# Bos taurus PTGR3, Prostaglandin reductase-3

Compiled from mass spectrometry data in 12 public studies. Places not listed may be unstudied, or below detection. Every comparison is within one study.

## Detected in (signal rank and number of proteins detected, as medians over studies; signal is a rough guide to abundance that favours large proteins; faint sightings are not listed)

- liver | #290 of 720 (1 study)
- kidney | #890 of 5200 (1 study)
- myoblasts | #1700 of 4800 (1 study)
- rumen epithelium | #1400 of 3000 (1 study)
- submandibular gland | #1800 of 3100 (1 study)
- anterior pituitary | #2400 of 3800 (1 study)
- granulosa cells | #2600 of 4100 (1 study)
- testis | #2800 of 4400 (1 study)
- arcuate nucleus | #2900 of 4300 (1 study)

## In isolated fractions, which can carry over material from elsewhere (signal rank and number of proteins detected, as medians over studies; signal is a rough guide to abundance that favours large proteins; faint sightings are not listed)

- heart, mitochondria | #620 of 3500 (1 study)
- endometrium, decellularized extracellular matrix | #490 of 1900 (1 study)

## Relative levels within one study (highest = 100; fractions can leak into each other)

- endometrium decellularized extracellular matrix 100, oviduct decellularized extracellular matrix 53, ovarian cortex decellularized extracellular matrix 42, ovarian medulla decellularized extracellular matrix 41

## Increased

- pregnancy month >7 vs month 1-2 [corpus luteum of German Fleckvieh dairy cows]: 2x (n=8)

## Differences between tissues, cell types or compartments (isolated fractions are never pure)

- endometrium vs oviduct [Bos taurus decellularized extracellular matrix]: 1.9x higher (n=10)